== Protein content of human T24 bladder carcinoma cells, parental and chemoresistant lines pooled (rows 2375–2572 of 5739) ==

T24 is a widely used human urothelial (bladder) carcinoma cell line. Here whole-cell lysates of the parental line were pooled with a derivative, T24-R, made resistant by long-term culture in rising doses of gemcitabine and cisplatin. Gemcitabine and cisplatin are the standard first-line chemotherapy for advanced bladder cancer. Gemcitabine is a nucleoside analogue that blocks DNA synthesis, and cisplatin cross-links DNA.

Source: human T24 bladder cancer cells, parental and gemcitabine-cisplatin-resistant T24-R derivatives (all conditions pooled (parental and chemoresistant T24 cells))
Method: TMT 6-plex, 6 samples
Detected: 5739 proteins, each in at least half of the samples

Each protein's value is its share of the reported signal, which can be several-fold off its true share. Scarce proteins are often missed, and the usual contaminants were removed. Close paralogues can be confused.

2375. Xaa-Pro dipeptidase (PEPD) — 0.011%
2376. Protein NDRG1 (TRG14) — 0.011%
2377. Serine/arginine repetitive matrix 1 isoform 2 (SRRM1) — 0.011%
2378. Serine/threonine-protein kinase 26 (STK26) — 0.011%
2379. HMG box transcription factor BBX (BBX) — 0.011%
2380. cDNA FLJ75284, highly similar to Homo sapiens RAB guanine nucleotide exchange factor (GEF) 1 (RABGEF1), mRNA (A8K3R3) — 0.011%
2381. SWI/SNF related, matrix associated, actin dependent regulator of chromatin, subfamily d, member 1, isoform CRA_c (SMARCD1) — 0.011%
2382. Ubiquitin-fold modifier 1 (UFM1) — 0.011%
2383. DDB1- and CUL4-associated factor 7 (DCAF7) — 0.011%
2384. Glycogen [starch] synthase, muscle (GYS1) — 0.011%
2385. Importin subunit alpha-7 (KPNA6) — 0.011%
2386. Uncharacterized protein (LOC115098) — 0.011%
2387. Zinc finger protein 185 (ZNF185) — 0.011%
2388. Aldehyde dehydrogenase family 3 member A2 (ALDH3A2) — 0.011%
2389. Gamma-tubulin complex component 3 (TUBGCP3) — 0.011%
2390. Ubiquitin domain-containing protein UBFD1 (UBFD1) — 0.011%
2391. Centrin-2 (CETN2) — 0.011%
2392. Nondiscriminating glutamyl-tRNA synthetase EARS2, mitochondrial (EARS2) — 0.011%
2393. Telomere length regulation protein TEL2 homolog (TELO2) — 0.011%
2394. Polyadenylate-binding protein-interacting protein 2 (PAIP2) — 0.011%
2395. 60S ribosomal protein L29 (RPL29) — 0.011%
2396. Dynein light chain roadblock-type 1 (DYNLRB1) — 0.011%
2397. Deoxycytidine kinase (DCK) — 0.011%
2398. Rapamycin-insensitive companion of mTOR (RICTOR) — 0.011%
2399. Membrane-associated progesterone receptor component 2 (PGRMC2) — 0.011%
2400. Dynein light chain (DNCL1) — 0.011%
2401. Cancer-related nucleoside-triphosphatase (NTPCR) — 0.011%
2402. Prefoldin subunit 1 (PFDN1) — 0.011%
2403. Large ribosomal subunit protein mL44 (MRPL44) — 0.011%
2404. Integrin, alpha 5 (Fibronectin receptor, alpha polypeptide), isoform CRA_b (ITGA5) — 0.011%
2405. Histone H1.10 (H1-10) — 0.011%
2406. Replication protein A 14 kDa subunit (RPA3) — 0.011%
2407. Protein argonaute-2 (AGO2) — 0.011%
2408. Microtubule cross-linking factor 1 (MTCL1) — 0.011%
2409. CDGSH iron-sulfur domain-containing protein 2 (CISD2) — 0.011%
2410. Zinc finger MYM-type protein 3 (ZMYM3) — 0.011%
2411. CSTB protein (CSTB) — 0.011%
2412. ADP-ribosylation factor-like protein 2 (hCG_23373) — 0.011%
2413. Acetyl-coenzyme A synthetase (ACSS2) — 0.011%
2414. Ras-related protein R-Ras (RRAS) — 0.011%
2415. GRIP and coiled-coil domain containing 1 (GCC1) — 0.011%
2416. Methyl-CpG-binding domain protein 3 (MBD3) — 0.011%
2417. Probable cytosolic iron-sulfur protein assembly protein CIAO1 (CIAO1) — 0.011%
2418. Mannose-1-phosphate guanylyltransferase catalytic subunit beta (GMPPB) — 0.011%
2419. cDNA FLJ10528 fis, clone NT2RP2000943, highly similar to Protein transport protein Sec24D (B3KM89) — 0.011%
2420. TNF receptor-associated factor (TRAF2) — 0.011%
2421. Tripartite motif-containing protein 26 (TRIM26) — 0.011%
2422. Calcium binding protein P22, isoform CRA_a (CHP) — 0.011%
2423. Argininosuccinate synthase (ASS) — 0.011%
2424. Acireductone dioxygenase (ADI1) — 0.011%
2425. Coronin (CORO1A) — 0.011%
2426. ADP-ribosylation factor (ARF5) — 0.011%
2427. M6PR protein (M6PR) — 0.011%
2428. WD repeat-containing protein 48 (WDR48) — 0.011%
2429. NADH dehydrogenase [ubiquinone] iron-sulfur protein 8, mitochondrial (NDUFS8) — 0.011%
2430. SLIT-ROBO Rho GTPase-activating protein 2 (SRGAP2) — 0.011%
2431. Lethal(2) giant larvae protein homolog 1 (LLGL1) — 0.011%
2432. Rho GTPase-activating protein 17 (ARHGAP17) — 0.011%
2433. Large ribosomal subunit protein bL12m (MRPL12) — 0.011%
2434. Tetratricopeptide repeat protein 4 (TTC4) — 0.011%
2435. Rho-related GTP-binding protein RhoF (RHOF) — 0.011%
2436. cDNA, FLJ93841, highly similar to Homo sapiens nitrilase 1 (NIT1), mRNA (B2R8D1) — 0.011%
2437. BCL2-associated athanogene 5 (BAG5) — 0.011%
2438. Heat shock factor-binding protein 1 (HSBP1) — 0.011%
2439. cDNA FLJ77630, highly similar to Homo sapiens BPY2 interacting protein 1, mRNA (A8K940) — 0.011%
2440. Hydroxymethylglutaryl-CoA lyase, mitochondrial (HMGCL) — 0.011%
2441. Protein-serine/threonine phosphatase (SSH3) — 0.011%
2442. Protein CutA (CUTA) — 0.011%
2443. Isoamyl acetate-hydrolyzing esterase 1 homolog (A0A140VJL6) — 0.011%
2444. Peroxisomal biogenesis factor 19 (PEX19) — 0.011%
2445. NAD-dependent protein deacetylase sirtuin-1 (SIRT1) — 0.011%
2446. Nascent polypeptide-associated complex subunit alpha (NACA) — 0.011%
2447. HCG1994130, isoform CRA_c (hCG_1994130) — 0.011%
2448. Armadillo repeat-containing protein 6 (ARMC6) — 0.011%
2449. Coiled-coil-helix-coiled-coil-helix domain-containing protein 2 (CHCHD2) — 0.011%
2450. cDNA FLJ56906, highly similar to RNA-binding protein 16 (B7Z3A4) — 0.01%
2451. Coiled-coil domain-containing protein 22 (CCDC22) — 0.01%
2452. Elongation factor-like GTPase 1 (EFL1) — 0.01%
2453. Histone-binding protein RBBP4 (RBBP4) — 0.01%
2454. cDNA FLJ60058, highly similar to Myosin light chain 1, slow-twitch muscle A isoform (B4E368) — 0.01%
2455. Integrator complex subunit 10 (INTS10) — 0.01%
2456. Protein ITPRID2 (ITPRID2) — 0.01%
2457. Epididymis secretory sperm binding protein (SFRS3) — 0.01%
2458. Adaptin ear-binding coat-associated protein 2 (NECAP2) — 0.01%
2459. 5'-nucleotidase domain-containing protein 1 (NT5DC1) — 0.01%
2460. Kanadaptin (SLC4A1AP) — 0.01%
2461. Peptidylprolyl isomerase (FKBP2) — 0.01%
2462. Mitochondrial carnitine/acylcarnitine carrier protein (SLC25A20) — 0.01%
2463. Treacle protein (TCOF1) — 0.01%
2464. Neudesin (NENF) — 0.01%
2465. Arf-GAP with SH3 domain, ANK repeat and PH domain-containing protein 1 (ASAP1) — 0.01%
2466. Non-specific serine/threonine protein kinase (AKT1) — 0.01%
2467. Histidine--tRNA ligase (B2R7G6) — 0.01%
2468. Protein-serine/threonine phosphatase (B3KP90) — 0.01%
2469. X-ray repair complementing defective repair in Chinese hamster cells 1, isoform CRA_b (XRCC1) — 0.01%
2470. CGI-150 protein (Q9Y3E8) — 0.01%
2471. Cdc42 effector protein 4 (CDC42EP4) — 0.01%
2472. BLOC-2 complex member HPS3 (HPS3) — 0.01%
2473. PGRMC1 protein (PGRMC1) — 0.01%
2474. Splicing factor 3B subunit 5 (SF3B5) — 0.01%
2475. Protein AATF (AATF) — 0.01%
2476. LIM and senescent cell antigen-like-containing domain protein 1 (LIMS1) — 0.01%
2477. Dolichyl-phosphate beta-glucosyltransferase (ALG5) — 0.01%
2478. Protein odr-4 homolog (ODR4) — 0.01%
2479. U6 snRNA-associated Sm-like protein LSm4 (LSM4) — 0.01%
2480. Torsin-1A (TOR1A) — 0.01%
2481. HCG2023567, isoform CRA_a (hCG_2023567) — 0.01%
2482. Bromodomain adjacent to zinc finger domain protein 2A (BAZ2A) — 0.01%
2483. UBE2C protein (UBE2C) — 0.01%
2484. AP-3 complex subunit sigma-1 (AP3S1) — 0.01%
2485. Anoctamin-10 (ANO10) — 0.01%
2486. Sorting nexin-4 (SNX4) — 0.01%
2487. Acyl carrier protein, mitochondrial (NDUFAB1) — 0.01%
2488. Kinesin-like protein KIF1C (KIF1C) — 0.01%
2489. Thiopurine S-methyltransferase (TPMT) — 0.01%
2490. Coiled-coil domain-containing protein 50 (CCDC50) — 0.01%
2491. YTH domain-containing family protein 1 (YTHDF1) — 0.01%
2492. GPI-anchor transamidase component PIGS (PIGS) — 0.01%
2493. DnaJ homolog subfamily A member 3, mitochondrial (DNAJA3) — 0.01%
2494. N-acetylgalactosamine kinase (GALK2) — 0.01%
2495. cDNA FLJ61383, highly similar to Serine/threonine-protein kinase 24 (B4DT57) — 0.01%
2496. Fanconi anemia group D2 protein (FANCD2) — 0.01%
2497. Epidermal growth factor receptor kinase substrate 8 (EPS8) — 0.01%
2498. Charged multivesicular body protein 1a (CHMP1A) — 0.01%
2499. Conserved oligomeric Golgi complex subunit 2 (COG2) — 0.01%
2500. cDNA, FLJ93871, highly similar to Homo sapiens melanoma antigen, family B, 2 (MAGEB2), mRNA (B2R8F3) — 0.01%
2501. Putative ATP-dependent RNA helicase DHX57 (DHX57) — 0.01%
2502. Serpin peptidase inhibitor, clade E (Nexin, plasminogen activator inhibitor type 1), member 1, isoform CRA_b (SERPINE1) — 0.01%
2503. Ubiquilin-1 (UBQLN1) — 0.01%
2504. Nuclear inhibitor of protein phosphatase 1 (PPP1R8) — 0.01%
2505. Squalene monooxygenase (B4DX34) — 0.01%
2506. Beta-galactosidase (GLB1) — 0.01%
2507. Adenosine 3'-phospho 5'-phosphosulfate transporter 1 (SLC35B2) — 0.01%
2508. Zinc finger CCCH domain-containing protein 7B (ZC3H7B) — 0.01%
2509. Filamin-B (FLNB) — 0.01%
2510. Phosphatidylinositol 4-kinase alpha (PI4KA) — 0.01%
2511. Membrane-bound acylglycerophosphatidylinositol O-acyltransferase MBOAT7 (MBOAT7) — 0.01%
2512. cDNA, FLJ93569, highly similar to Homo sapiens synaptotagmin-like 4 (granuphilin-a) (SYTL4), mRNA (B2R7R4) — 0.01%
2513. Plakophilin-3 (PKP3) — 0.01%
2514. Sphingomyelin phosphodiesterase 4 (SMPD4) — 0.01%
2515. Chromosome 1 open reading frame 41, isoform CRA_b (HSPB11) — 0.01%
2516. Nuclear ubiquitous casein and cyclin-dependent kinase substrate 1 (NUCKS1) — 0.01%
2517. ADP-ribosylhydrolase ARH3 (ADPRS) — 0.01%
2518. E3 ubiquitin-protein ligase RNF25 (RNF25) — 0.01%
2519. Supervillin (SVIL) — 0.01%
2520. Ribosomal protein L7-like 1, isoform CRA_b (RPL7L1) — 0.01%
2521. Serine/threonine kinase 25 (STE20 homolog, yeast), isoform CRA_a (STK25) — 0.01%
2522. Cytochrome c oxidase subunit 6B1 (COX6B1) — 0.01%
2523. 3-hydroxyisobutyrate dehydrogenase, mitochondrial (HIBADH) — 0.01%
2524. Zinc finger protein ubi-d4 (DPF2) — 0.01%
2525. NEDD4-binding protein 1 (N4BP1) — 0.01%
2526. Origin recognition complex subunit 3 (B4E014) — 0.01%
2527. NADH dehydrogenase [ubiquinone] 1 beta subcomplex subunit 5, mitochondrial (NDUFB5) — 0.01%
2528. Mitochondrial fission 1 protein (FIS1) — 0.01%
2529. NADH dehydrogenase [ubiquinone] flavoprotein 3, mitochondrial (Q96DP0) — 0.01%
2530. Deoxyribonuclease TATDN1 (TATDN1) — 0.01%
2531. Pleckstrin homology-like domain family B member 2 (PHLDB2) — 0.01%
2532. Glutamine-rich 1 (QRICH1) — 0.01%
2533. Dehydrogenase/reductase SDR family member 1 (DHRS1) — 0.01%
2534. Small ribosomal subunit protein eS21 (RPS21) — 0.01%
2535. cDNA FLJ34439 fis, clone HLUNG2001146, highly similar to Splicing factor, arginine/serine-rich 12 (B3KRJ9) — 0.01%
2536. COP9 signalosome complex subunit 6 (COPS6) — 0.01%
2537. Thioredoxin, mitochondrial (TXN2) — 0.01%
2538. Ubiquitin-conjugating enzyme E2 H (UBE2H) — 0.01%
2539. Kinesin-like protein KIF14 (KIF14) — 0.01%
2540. Cyclin-dependent kinase 12 (CDK12) — 0.01%
2541. TELO2-interacting protein 1 homolog (TTI1) — 0.01%
2542. Rab GTPase-binding effector protein 2 (RABEP2) — 0.01%
2543. Small kinetochore-associated protein (KNSTRN) — 0.01%
2544. Queuine tRNA-ribosyltransferase catalytic subunit 1 (QTRT1) — 0.01%
2545. Mitochondrial ribosomal protein S2, isoform CRA_a (MRPS2) — 0.01%
2546. Mitochondrial ribosomal protein L10, isoform CRA_d (MRPL10) — 0.01%
2547. PRKC apoptosis WT1 regulator protein (PAWR) — 0.01%
2548. CCDC132 protein (CCDC132) — 0.01%
2549. Splicing factor, arginine/serine-rich 14, isoform CRA_a (SFRS14) — 0.01%
2550. Pyruvate carboxylase, mitochondrial (PC) — 0.01%
2551. Adipogenesis regulatory factor (ADIRF) — 0.01%
2552. Intermembrane lipid transfer protein VPS13A (VPS13A) — 0.01%
2553. Interferon-inducible double-stranded RNA-dependent protein kinase activator A (PRKRA) — 0.01%
2554. Nonsense-mediated mRNA decay factor SMG9 (FLJ12886) — 0.0099%
2555. cDNA, FLJ92856, highly similar to Homo sapiens protein kinase, AMP-activated, beta 1 non-catalytic subunit (PRKAB1), mRNA (B2R6A0) — 0.0099%
2556. UV excision repair protein RAD23 homolog A (RAD23A) — 0.0099%
2557. Kinetochore protein Spc25 (SPC25) — 0.0099%
2558. Melanoma inhibitory activity protein 2 (MIA2) — 0.0099%
2559. Podocalyxin (PODXL) — 0.0099%
2560. Copper transport protein ATOX1 (ATOX1) — 0.0099%
2561. Propionyl-CoA carboxylase beta chain, mitochondrial (PCCB) — 0.0099%
2562. Cysteine-rich protein 2 (CRIP2) — 0.0099%
2563. ADP-ribosylation factor-like protein 8B (ARL8B) — 0.0099%
2564. Protein-tyrosine-phosphatase (Q59FI2) — 0.0099%
2565. tRNA (guanine-N(7)-)-methyltransferase non-catalytic subunit WDR4 (WDR4) — 0.0099%
2566. cDNA FLJ13353 fis, clone OVARC1002182, weakly similar to BETA-TRCP (BETA-TRANSDUCIN REPEAT-CONTAINING PROTEIN) (Q9H8N9) — 0.0099%
2567. Low molecular weight phosphotyrosine protein phosphatase (Q59EH3) — 0.0099%
2568. Oxidation resistance protein 1 (OXR1) — 0.0099%
2569. Rab11 family-interacting protein 5 (RAB11FIP5) — 0.0098%
2570. Transmembrane emp24 domain-containing protein 7 (TMED7) — 0.0098%
2571. Cytochrome b5 (CYB5A) — 0.0098%
2572. Calcium-regulated heat-stable protein 1 (CARHSP1) — 0.0098%